== Plxnb3, Plexin-B3 in Mus musculus ==

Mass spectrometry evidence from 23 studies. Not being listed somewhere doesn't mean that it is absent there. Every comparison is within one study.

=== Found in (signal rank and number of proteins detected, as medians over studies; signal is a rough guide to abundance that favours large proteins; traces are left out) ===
* mast cells	rank 1300 of 6600 (1 study)
* hippocampal neurons	rank 1400 of 8000 (1 study)
* sciatic nerve	rank 2100 of 6400 (5 studies, 710 to 4000)
* cerebrospinal fluid	rank 1200 of 1900 (1 study)
* peripheral nerve	rank 1800 of 2900 (1 study)
* striatum	rank 3500 of 7800 (1 study)
* spinal cord	rank 4100 of 6900 (1 study)
* hippocampus	rank 4200 of 6800 (3 studies, 1400 to 5200)
* cortex	rank 4500 of 6700 (1 study)
* small intestine	rank 4600 of 6900 (1 study)
* dorsal root ganglion	rank 5100 of 7900 (3 studies, 3700 to 5500)
* cerebral cortex	rank 5400 of 8600 (1 study)
* spleen	rank 5300 of 8300 (1 study)

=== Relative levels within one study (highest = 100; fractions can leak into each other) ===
* sciatic nerve 100, dorsal root ganglion 38, dorsal spinal cord 21
* fractions of neural stem cells: nucleus 100, whole 27, cytosol 14

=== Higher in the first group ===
* 24 h 2D culture of primary hepatocytes vs whole liver [primary hepatocytes isolated from liver of adult male C57BL/6NTac mice and 2D-cultured vs liver of adult male C57BL/6NTac mice]: quantified only in Cultured 24 h (n=8)

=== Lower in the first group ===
* 8 weeks vs 4 weeks of age [brain of C57BL/6J mice]: 1.6× (n=10)
* IL-4 vs untreated [cultured primary mouse mast cells]: 1.9× (n=4)
* IgE and IL-4 vs untreated [cultured primary mouse mast cells]: 2.7× (n=4)
* IgE and IL-33 vs untreated [cultured primary mouse mast cells]: 2.1× (n=4)
* IL-4 and IL-33 vs untreated [cultured primary mouse mast cells]: 4× (n=4)
* IgE, IL-4 and IL-33 vs untreated [cultured primary mouse mast cells]: 5.2× (n=4)
* 14-week-old vs 4-week-old females [sciatic nerve of C57BL/6J mice]: 1.6× (n=3)
* cold (5 °C) vs thermoneutral (30 °C), 3 weeks [subcutaneous white adipose tissue of male C57BL/6J mice]: 1.7× (n=5)

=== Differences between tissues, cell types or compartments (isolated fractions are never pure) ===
* nucleus vs whole cell input [mouse neural stem cells]: 3.7× higher (n=4)
* nucleus vs cytosol [mouse neural stem cells]: 6.6× higher (n=4)

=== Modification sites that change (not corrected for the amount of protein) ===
* S1747 phosphorylation (Q9QY40): BVD-523 vs no inhibitor, Erk1 R84S, day 3 [mouse NIH3T3 cell clones stably expressing human Erk1]: 2.6× lower (n=3)